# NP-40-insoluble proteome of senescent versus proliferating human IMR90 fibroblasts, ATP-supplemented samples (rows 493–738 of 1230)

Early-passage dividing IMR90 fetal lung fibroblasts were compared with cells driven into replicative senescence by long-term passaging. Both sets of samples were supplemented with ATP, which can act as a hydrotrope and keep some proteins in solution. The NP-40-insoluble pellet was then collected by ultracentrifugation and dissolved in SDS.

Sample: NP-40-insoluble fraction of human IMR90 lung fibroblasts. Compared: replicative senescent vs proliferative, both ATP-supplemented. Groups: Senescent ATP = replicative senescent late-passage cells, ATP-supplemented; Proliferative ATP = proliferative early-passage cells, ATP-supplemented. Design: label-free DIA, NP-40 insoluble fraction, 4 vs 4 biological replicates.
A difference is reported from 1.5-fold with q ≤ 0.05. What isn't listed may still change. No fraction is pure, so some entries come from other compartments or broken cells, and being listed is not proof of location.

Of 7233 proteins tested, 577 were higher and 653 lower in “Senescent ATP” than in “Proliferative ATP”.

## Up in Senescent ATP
gene	protein	fold	consistent replicates
CCND3	G1/S-specific cyclin-D3	1.8×	4/4
ALDH1L2	Mitochondrial 10-formyltetrahydrofolate dehydrogenase	1.8×	4/4
SENP8	Sentrin-specific protease 8	1.8×	4/4
MYLK	Myosin light chain kinase, smooth muscle	1.8×	4/4
REEP5	Receptor expression-enhancing protein 5	1.8×	4/4
SPATA20	Spermatogenesis-associated protein 20	1.8×	4/4
ENO2	Gamma-enolase	1.8×	4/4
POFUT1	GDP-fucose protein O-fucosyltransferase 1	1.8×	4/4
APOL2	Apolipoprotein L2	1.8×	4/4
MAPRE3	Microtubule-associated protein RP/EB family member 3	1.8×	4/4
PCDHGA12	Protocadherin gamma-A12	1.8×	4/4
PCMTD1	Protein-L-isoaspartate O-methyltransferase domain-containing protein 1	1.8×	4/4
SLC25A35	Solute carrier family 25 member 35	1.8×	3/3
RECK	Reversion-inducing cysteine-rich protein with Kazal motifs	1.8×	4/4
CLCN7	H(+)/Cl(-) exchange transporter 7	1.8×	4/4
MCU	Calcium uniporter protein, mitochondrial	1.8×	4/4
EBP	3-beta-hydroxysteroid-Delta(8),Delta(7)-isomerase	1.8×	4/4
MINPP1	Multiple inositol polyphosphate phosphatase 1	1.8×	4/4
IBA57	Iron-sulfur cluster assembly factor IBA57, mitochondrial	1.8×	3/3
TRPA1	Transient receptor potential cation channel subfamily A member 1	1.8×	4/4
CDKN1A	Cyclin-dependent kinase inhibitor 1	1.8×	4/4
SLC25A4	ADP/ATP translocase 1	1.8×	4/4
POSTN	Periostin	1.8×	4/4
MRAS	Ras-related protein M-Ras	1.8×	4/4
SAMD9	Sterile alpha motif domain-containing protein 9	1.8×	4/4
POFUT2	GDP-fucose protein O-fucosyltransferase 2	1.8×	4/4
PGAP6	Post-GPI attachment to proteins factor 6	1.8×	3/3
SDHC	Succinate dehydrogenase cytochrome b560 subunit, mitochondrial	1.8×	3/3
NPEPL1	Probable aminopeptidase NPEPL1	1.8×	4/4
MYDGF	Myeloid-derived growth factor	1.8×	4/4
NFU1	NFU1 iron-sulfur cluster scaffold homolog, mitochondrial	1.8×	4/4
TST	Thiosulfate sulfurtransferase	1.8×	4/4
SFXN3	Sideroflexin-3	1.8×	4/4
NDUFA7	NADH dehydrogenase [ubiquinone] 1 alpha subcomplex subunit 7	1.8×	4/4
EPHX4	Epoxide hydrolase 4	1.8×	4/4
RIT1	GTP-binding protein Rit1	1.8×	4/4
FKBP2	Peptidyl-prolyl cis-trans isomerase FKBP2	1.8×	4/4
PYROXD2	Pyridine nucleotide-disulfide oxidoreductase domain-containing protein 2	1.8×	4/4
ARHGEF28	Rho guanine nucleotide exchange factor 28	1.8×	4/4
SPR	Sepiapterin reductase	1.8×	4/4
ACADVL	Very long-chain specific acyl-CoA dehydrogenase, mitochondrial	1.8×	4/4
NCOA7	Nuclear receptor coactivator 7	1.8×	4/4
MRGPRF	Mas-related G-protein coupled receptor member F	1.8×	4/4
PSD3	PH and SEC7 domain-containing protein 3	1.8×	4/4
SIRT3	NAD-dependent protein deacetylase sirtuin-3, mitochondrial	1.7×	4/4
TK2	Thymidine kinase 2, mitochondrial	1.7×	4/4
S100A10	Protein S100-A10	1.7×	4/4
PAFAH1B2	Platelet-activating factor acetylhydrolase IB subunit alpha2	1.7×	4/4
HEBP2	Heme-binding protein 2	1.7×	4/4
SGMS1	Phosphatidylcholine:ceramide cholinephosphotransferase 1	1.7×	4/4
GCDH	Glutaryl-CoA dehydrogenase, mitochondrial	1.7×	4/4
SVIL	Supervillin	1.7×	4/4
PSTPIP2	Proline-serine-threonine phosphatase-interacting protein 2	1.7×	4/4
COL6A3	Collagen alpha-3(VI) chain	1.7×	4/4
ARHGEF6	Rho guanine nucleotide exchange factor 6	1.7×	4/4
NDUFS4	NADH dehydrogenase [ubiquinone] iron-sulfur protein 4, mitochondrial	1.7×	4/4
AHNAK2	Protein AHNAK2	1.7×	4/4
NDUFA12	NADH dehydrogenase [ubiquinone] 1 alpha subcomplex subunit 12	1.7×	4/4
ETFB	Electron transfer flavoprotein subunit beta	1.7×	4/4
LYRM4	LYR motif-containing protein 4	1.7×	4/4
ATP5F1A	ATP synthase F(1) complex subunit alpha, mitochondrial	1.7×	4/4
TRNT1	CCA tRNA nucleotidyltransferase 1, mitochondrial	1.7×	4/4
CRAT	Carnitine O-acetyltransferase	1.7×	4/4
FGD4	FYVE, RhoGEF and PH domain-containing protein 4	1.7×	4/4
NDUFB1	NADH dehydrogenase [ubiquinone] 1 beta subcomplex subunit 1	1.7×	4/4
GPC6	Glypican-6	1.7×	4/4
EDIL3	EGF-like repeat and discoidin I-like domain-containing protein 3	1.7×	4/4
DGLUCY	D-glutamate cyclase, mitochondrial	1.7×	4/4
FECH	Ferrochelatase, mitochondrial	1.7×	4/4
ITPRID2	ITPR interacting domain containing 2	1.7×	4/4
ETFDH	Electron transfer flavoprotein-ubiquinone oxidoreductase, mitochondrial	1.7×	4/4
PSMB9	Proteasome subunit beta type-9	1.7×	3/3
SLC25A24	Mitochondrial adenyl nucleotide antiporter SLC25A24	1.7×	4/4
VAT1	Synaptic vesicle membrane protein VAT-1 homolog	1.7×	4/4
MICOS13	MICOS complex subunit MIC13	1.7×	4/4
HAGH	Hydroxyacylglutathione hydrolase, mitochondrial	1.7×	4/4
TOR1B	Torsin-1B	1.7×	4/4
AGRN	Agrin	1.7×	4/4
P4HA1	Prolyl 4-hydroxylase subunit alpha-1	1.7×	4/4
FADS3	Fatty acid desaturase 3	1.7×	4/4
MFSD3	Major facilitator superfamily domain-containing protein 3	1.7×	3/3
TMEM245	Transmembrane protein 245	1.7×	4/4
AGPAT1	1-acyl-sn-glycerol-3-phosphate acyltransferase alpha	1.7×	4/4
ETFA	Electron transfer flavoprotein subunit alpha, mitochondrial	1.7×	4/4
AK2	Adenylate kinase 2, mitochondrial	1.7×	4/4
SARDH	Sarcosine dehydrogenase, mitochondrial	1.7×	4/4
COPZ2	Coatomer subunit zeta-2	1.7×	4/4
ARL15	ADP-ribosylation factor-like protein 15	1.7×	4/4
ATP5MJ	ATP synthase F(0) complex subunit j, mitochondrial	1.7×	4/4
SLC67A1	Solute carrier family 67 member A1	1.7×	4/4
ATP5MG	ATP synthase F(0) complex subunit g, mitochondrial	1.7×	4/4
EPB41L1	Erythrocyte membrane protein band 4.1 like 1	1.7×	4/4
CDIPT	CDP-diacylglycerol--inositol 3-phosphatidyltransferase	1.7×	4/4
ABCC10	ATP-binding cassette sub-family C member 10	1.7×	4/4
GRAMD4	GRAM domain-containing protein 4	1.7×	4/4
VMP1	Vacuole membrane protein 1	1.7×	3/3
HMGCL	Hydroxymethylglutaryl-CoA lyase, mitochondrial	1.7×	4/4
NES	Nestin	1.7×	4/4
NEU1	Sialidase-1	1.7×	4/4
TMED9	Transmembrane emp24 domain-containing protein 9	1.7×	4/4
PGM5	Phosphoglucomutase-like protein 5	1.7×	4/4
FBXL8	F-box/LRR-repeat protein 8	1.7×	4/4
HSDL2	Hydroxysteroid dehydrogenase-like protein 2	1.7×	4/4
KGD4	Alpha-ketoglutarate dehydrogenase component 4	1.7×	4/4
MT-CO1	Cytochrome c oxidase subunit 1	1.7×	4/4
DUSP3	Dual specificity protein phosphatase 3	1.7×	4/4
ATP5F1C	ATP synthase F(1) complex subunit gamma, mitochondrial	1.7×	4/4
LAMP1	Lysosome-associated membrane glycoprotein 1	1.7×	4/4
ACSF2	Medium-chain acyl-CoA ligase ACSF2, mitochondrial	1.7×	4/4
NDUFAF7	Protein arginine methyltransferase NDUFAF7, mitochondrial	1.7×	4/4
SPCS3	Signal peptidase complex subunit 3	1.7×	4/4
PPIB	Peptidyl-prolyl cis-trans isomerase B	1.7×	4/4
PMM1	Phosphomannomutase 1	1.7×	4/4
EPHX1	Epoxide hydrolase 1	1.7×	4/4
NDUFV1	NADH dehydrogenase [ubiquinone] flavoprotein 1, mitochondrial	1.7×	4/4
HCCS	Holocytochrome c-type synthase	1.7×	4/4
GSTK1	Glutathione S-transferase kappa 1	1.7×	4/4
KYAT1	Kynurenine--oxoglutarate transaminase 1	1.7×	4/4
HTATIP2	Protein HTATIP2	1.7×	4/4
RAB2A	Ras-related protein Rab-2A	1.7×	4/4
ANO10	Anoctamin-10	1.7×	4/4
UCHL1	Ubiquitin carboxyl-terminal hydrolase isozyme L1	1.7×	4/4
RTN3	Reticulon-3	1.7×	4/4

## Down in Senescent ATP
gene name	name	fold	consistent replicates
TENT4A	Terminal nucleotidyltransferase 4A	2×	3/3
PSIP1	PC4 and SFRS1-interacting protein	2×	4/4
SP2	Transcription factor Sp2	2×	4/4
H1-10	Histone H1.10	2×	4/4
RAD51C	DNA repair protein RAD51 homolog 3	2×	4/4
SMC2	Structural maintenance of chromosomes protein 2	2×	4/4
CHST3	Carbohydrate sulfotransferase 3	2×	4/4
H1-3	Histone H1.3	2×	4/4
TTK	Dual specificity protein kinase TTK	2×	4/4
NFATC2IP	NFATC2-interacting protein	1.9×	4/4
LBR	Delta(14)-sterol reductase LBR	1.9×	4/4
RLF	Zinc finger protein Rlf	1.9×	4/4
MSH6	DNA mismatch repair protein Msh6	1.9×	4/4
DSCC1	Sister chromatid cohesion protein DCC1	1.9×	4/4
H1-5	Histone H1.5	1.9×	4/4
BUB1	Mitotic checkpoint serine/threonine-protein kinase BUB1	1.9×	4/4
PBK	Lymphokine-activated killer T-cell-originated protein kinase	1.9×	4/4
ZNF362	Zinc finger protein 362	1.9×	4/4
CIZ1	Cip1-interacting zinc finger protein	1.9×	4/4
POLD2	DNA polymerase delta subunit 2	1.9×	4/4
ZBTB17	Zinc finger and BTB domain-containing protein 17	1.9×	4/4
PDGFRA	Platelet-derived growth factor receptor alpha	1.9×	4/4
TAF1C	TATA box-binding protein-associated factor RNA polymerase I subunit C	1.9×	2/2
SLC25A33	Solute carrier family 25 member 33	1.9×	3/3
RFC1	Replication factor C subunit 1	1.9×	4/4
KPNA2	Importin subunit alpha-1	1.9×	4/4
NR2F2	COUP transcription factor 2	1.9×	4/4
GPR176	G-protein coupled receptor 176	1.9×	4/4
KAT6A	Histone acetyltransferase KAT6A	1.9×	4/4
RFC3	Replication factor C subunit 3	1.9×	4/4
SKP2	S-phase kinase-associated protein 2	1.9×	4/4
SMARCC1	SWI/SNF complex subunit SMARCC1	1.9×	4/4
POLD3	DNA polymerase delta subunit 3	1.9×	4/4
CEP55	Centrosomal protein of 55 kDa	1.9×	4/4
FOXP1	Forkhead box protein P1	1.9×	4/4
NSD1	Histone-lysine N-methyltransferase, H3 lysine-36 specific	1.9×	4/4
SLC39A1	Zinc transporter ZIP1	1.9×	4/4
MSANTD2	Myb/SANT DNA binding domain containing 2	1.9×	4/4
LRP5	Low-density lipoprotein receptor-related protein 5	1.9×	4/4
SLC12A7	Solute carrier family 12 member 7	1.9×	4/4
UGCG	Ceramide glucosyltransferase	1.9×	4/4
FIGNL1	Fidgetin-like protein 1	1.9×	4/4
LIN54	Protein lin-54 homolog	1.9×	4/4
COL2A1	Collagen alpha-1(II) chain	1.9×	4/4
ZDHHC20	Palmitoyltransferase ZDHHC20	1.9×	3/3
YY1	Transcriptional repressor protein YY1	1.9×	4/4
NDFIP1	NEDD4 family-interacting protein 1	1.9×	4/4
HAT1	Histone acetyltransferase type B catalytic subunit	1.9×	4/4
ELF2	ETS-related transcription factor Elf-2	1.9×	4/4
F2RL1	Proteinase-activated receptor 2	1.9×	3/3
VPS72	Vacuolar protein sorting-associated protein 72 homolog	1.9×	4/4
ZNF292	Zinc finger protein 292	1.9×	4/4
HJURP	Holliday junction recognition protein	1.9×	2/2
BNC2	Zinc finger protein basonuclin-2	1.9×	4/4
SUZ12	Polycomb protein SUZ12	1.9×	4/4
RFC4	Replication factor C subunit 4	1.9×	4/4
WDR62	WD repeat-containing protein 62	1.8×	4/4
KMT2B	Histone-lysine N-methyltransferase 2B	1.8×	4/4
THAP4	Peroxynitrite isomerase THAP4	1.8×	4/4
PLCXD1	PI-PLC X domain-containing protein 1	1.8×	4/4
CCDC71L	Coiled-coil domain-containing protein 71L	1.8×	4/4
ZMYM1	Zinc finger MYM-type protein 1	1.8×	4/4
BACE1	Beta-secretase 1	1.8×	4/4
PRDM8	PR domain zinc finger protein 8	1.8×	4/4
NFIL3	Nuclear factor interleukin-3-regulated protein	1.8×	4/4
TMEM132A	Transmembrane protein 132A	1.8×	4/4
ANO1	Anoctamin-1	1.8×	4/4
CTTNBP2	Cortactin-binding protein 2	1.8×	4/4
BAZ1A	Bromodomain adjacent to zinc finger domain protein 1A	1.8×	4/4
DSN1	Kinetochore-associated protein DSN1 homolog	1.8×	4/4
GALNT3	Polypeptide N-acetylgalactosaminyltransferase 3	1.8×	4/4
IFITM3	Interferon induced transmembrane protein 3	1.8×	4/4
ZNF281	Zinc finger protein 281	1.8×	4/4
RFC2	Replication factor C subunit 2	1.8×	4/4
MSH2	DNA mismatch repair protein Msh2	1.8×	4/4
TOE1	Target of EGR1 protein 1	1.8×	4/4
ARRDC3	Arrestin domain-containing protein 3	1.8×	4/4
MYPN	Myopalladin	1.8×	4/4
SECISBP2	Selenocysteine insertion sequence-binding protein 2	1.8×	4/4
LRWD1	Leucine-rich repeat and WD repeat-containing protein 1	1.8×	4/4
LRP11	Low-density lipoprotein receptor-related protein 11	1.8×	4/4
CRISPLD2	Cysteine-rich secretory protein LCCL domain-containing 2	1.8×	4/4
CASP2	Caspase-2	1.8×	4/4
FANCB	Fanconi anemia group B protein	1.8×	3/3
MAD2L1	Mitotic spindle assembly checkpoint protein MAD2A	1.8×	4/4
FKBP5	Peptidyl-prolyl cis-trans isomerase FKBP5	1.8×	4/4
DDX39A	ATP-dependent RNA helicase DDX39A	1.8×	4/4
SYT11	Synaptotagmin-11	1.8×	4/4
CEMIP	Cell migration-inducing and hyaluronan-binding protein	1.8×	4/4
RB1	Retinoblastoma-associated protein	1.8×	4/4
BLM	RecQ-like DNA helicase BLM	1.8×	2/2
CENPT	Centromere protein T	1.8×	4/4
GABBR2	Gamma-aminobutyric acid type B receptor subunit 2	1.8×	4/4
HAUS1	HAUS augmin-like complex subunit 1	1.8×	3/3
ZNF324	Zinc finger protein 324A	1.8×	2/2
BAZ1B	Tyrosine-protein kinase BAZ1B	1.8×	4/4
RAD51B	DNA repair protein RAD51 homolog 2	1.8×	3/3
H3-7	H3.7 histone (putative)	1.8×	3/3
SAAL1	Protein SAAL1	1.8×	4/4
SAMD1	Sterile alpha motif domain-containing protein 1	1.8×	4/4
RFC5	Replication factor C subunit 5	1.8×	4/4
NAB2	NGFI-A-binding protein 2	1.8×	4/4
SSRP1	FACT complex subunit SSRP1	1.8×	4/4
IVNS1ABP	Influenza virus NS1A-binding protein	1.8×	4/4
USP3	Ubiquitin carboxyl-terminal hydrolase 3	1.8×	4/4
SMC6	Structural maintenance of chromosomes protein 6	1.8×	4/4
CKAP2L	Cytoskeleton-associated protein 2-like	1.8×	3/3
FAM111A	Serine protease FAM111A	1.8×	4/4
GMEB2	Glucocorticoid modulatory element-binding protein 2	1.8×	4/4
RECQL5	ATP-dependent DNA helicase Q5	1.8×	4/4
SMARCD1	SWI/SNF-related matrix-associated actin-dependent regulator of chromatin subfamily D member 1	1.8×	4/4
TGFBR1	TGF-beta receptor type-1	1.8×	4/4
TAF1B	TATA box-binding protein-associated factor RNA polymerase I subunit B	1.8×	3/3
RNF138	E3 ubiquitin-protein ligase RNF138	1.8×	3/3
MEAF6	Chromatin modification-related protein MEAF6	1.8×	3/3
CCN2	CCN family member 2	1.7×	4/4
WBP1L	WW domain binding protein 1-like	1.7×	4/4
RAVER1	Ribonucleoprotein PTB-binding 1	1.7×	4/4
SLC43A3	Equilibrative nucleobase transporter 1	1.7×	3/3
OSBPL10	Oxysterol-binding protein-related protein 10	1.7×	4/4
KNTC1	Kinetochore-associated protein 1	1.7×	4/4
GCA	Grancalcin	1.7×	4/4
TUBA1C	Tubulin alpha-1C chain	1.7×	4/4